## RABA5B – Ras-related protein RABA5b, Arabidopsis thaliana [Q9SRS5]

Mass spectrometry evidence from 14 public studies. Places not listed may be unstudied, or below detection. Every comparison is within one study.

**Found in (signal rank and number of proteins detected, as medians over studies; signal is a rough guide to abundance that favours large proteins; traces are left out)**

cultured cells  #890 of 3500 (3 studies, 870 to 4500)
seedling  #2500 of 3900 (4 studies, 1700 to 3300)
cell suspension culture  #2800 of 4800 (1 study)
seed  #3900 of 7800 (1 study)
whole plant  #5400 of 8400 (2 studies, 3700 to 7000)

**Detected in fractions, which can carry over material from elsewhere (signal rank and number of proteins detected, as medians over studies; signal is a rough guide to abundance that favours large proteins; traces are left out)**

cultured cells, clathrin-coated vesicles  #900 of 3400 (1 study)

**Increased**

nitrogen starvation vs control with nitrogen, in atg7 knockout, in Arabidopsis thaliana plants: 1.5× (n=4)

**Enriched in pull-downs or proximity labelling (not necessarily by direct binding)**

CASP1-TurboID vs cytosolic TurboID, in streptavidin pull-downs from roots of Arabidopsis thaliana seedlings fed biotin: quantified only in CASP1-TurboID (n=3)
BIN2-YFP-TurboID vs YFP-YFP-TurboID proximity labeling, in transgenic Arabidopsis thaliana seedlings expressing TurboID fusions, grown 16 days on 14N or 15N medium: 3.7× (n=2)